== VPS52 Vacuolar protein sorting-associated protein 52 homolog, Bos taurus [A0A3Q1MJR9] ==

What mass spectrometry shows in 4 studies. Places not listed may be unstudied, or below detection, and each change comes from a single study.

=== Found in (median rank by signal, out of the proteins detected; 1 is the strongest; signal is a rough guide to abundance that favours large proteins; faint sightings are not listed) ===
* kidney | rank 2100 of 5200 (1 study)
* arcuate nucleus | rank 2500 of 4300 (1 study)
* myoblasts | rank 3100 of 4800 (1 study)

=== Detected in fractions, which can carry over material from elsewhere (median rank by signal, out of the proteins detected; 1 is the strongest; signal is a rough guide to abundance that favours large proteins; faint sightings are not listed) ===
* uterine fluid, extracellular vesicles | rank 490 of 2100 (1 study)